Title: TOMM40 – Translocase of outer mitochondrial membrane 40, Sus scrofa [F1RM44]

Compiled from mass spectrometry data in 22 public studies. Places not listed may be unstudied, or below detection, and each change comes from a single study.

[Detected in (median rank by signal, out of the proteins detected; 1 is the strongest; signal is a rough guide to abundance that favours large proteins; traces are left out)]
anterior pituitary cells | rank 230 of 6400 (1 study)
duodenum | rank 420 of 3500 (1 study)
granulosa cells | rank 490 of 3700 (2 studies, 160 to 820)
pancreatic ductal organoids | rank 830 of 8300 (1 study)
proximal colon | rank 570 of 3500 (1 study)
distal colon | rank 640 of 3200 (1 study)
jejunum | rank 780 of 3500 (1 study)
IPEC-J2 cells (Sus scrofa with Salmonella enterica) | rank 640 of 2100 (1 study)
longissimus dorsi muscle | rank 1000 of 5100 (1 study)
stomach fundus | rank 740 of 2400 (1 study)
liver | rank 1200 of 5600 (1 study)
cecum | rank 920 of 3500 (1 study)
IPEC-J2 cells | rank 830 of 2000 (1 study)
sperm | rank 810 of 1800 (1 study)
pituitary gland | rank 1700 of 6400 (1 study)
stomach pylorus | rank 1200 of 3000 (1 study)
left atrium | rank 1600 of 5200 (1 study)
right atrium | rank 1600 of 5200 (1 study)
ileum | rank 1300 of 3300 (1 study)
sperm | rank 990 of 1700 (1 study)
pancreas | rank 2100 of 6500 (2 studies, 1500 to 2600)
heart left ventricle | rank 1500 of 3500 (1 study)
right ventricle | rank 1900 of 5000 (1 study)
breast | rank 1300 of 2200 (1 study)
peripheral blood mononuclear cells | rank 1500 of 2800 (1 study)
kidney | rank 1700 of 3300 (1 study)
lung | rank 2400 of 6100 (1 study)
cerebral cortex | rank 2200 of 4600 (1 study)
caudate nucleus | rank 2400 of 5100 (1 study)
left ventricle | rank 2600 of 5000 (1 study)
endometrium | rank 2800 of 5100 (1 study)
lung | rank 2800 of 4600 (1 study)